Title: Saccharomyces cerevisiae Probable di- and tripeptidase DUG2 (DUG2)

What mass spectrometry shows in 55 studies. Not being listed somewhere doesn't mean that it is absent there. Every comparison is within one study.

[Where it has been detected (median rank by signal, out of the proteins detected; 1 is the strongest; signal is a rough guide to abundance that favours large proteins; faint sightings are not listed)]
  cultured cells [#1500 of 3500 (52 studies, middle half 1300 to 1900)]
  meiotic cells [#1600 of 2600 (1 study)]

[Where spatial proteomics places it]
  cytosol [yeast cells]

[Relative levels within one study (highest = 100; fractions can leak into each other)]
  fractions of cultured cells: cytosol 100, 12,000 g pellet 24, 24,000 g pellet 19, 3,000 g pellet 19, down to 78,000 g pellet 5

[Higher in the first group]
  nitrogen limitation (C/N 50) vs carbon limitation — Saccharomyces cerevisiae chemostat cultures at dilution rate 0.2 per hour — 1.6-fold (n=2)
  nitrogen limitation (C/N 115) vs carbon limitation — Saccharomyces cerevisiae chemostat cultures at dilution rate 0.2 per hour — 1.9-fold (n=2)
  desiccated and rehydrated soluble fraction vs total lysate — clarified lysate of Saccharomyces cerevisiae BY4742 cells from log-phase culture — 1.5-fold (n=3)
  FAS2 promoter and 5' UTR swap vs wild type — baker's yeast cells — 1.7-fold (n=4)

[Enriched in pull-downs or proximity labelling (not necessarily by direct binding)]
  HA-PUB1 WT pull-down vs background control pull-down — anti-HA pull-downs from Saccharomyces cerevisiae cell lysates — 3.7-fold (n=5)
  HA-PUB1 mutant N pull-down vs background control pull-down — anti-HA pull-downs from Saccharomyces cerevisiae cell lysates — 3.5-fold (n=5)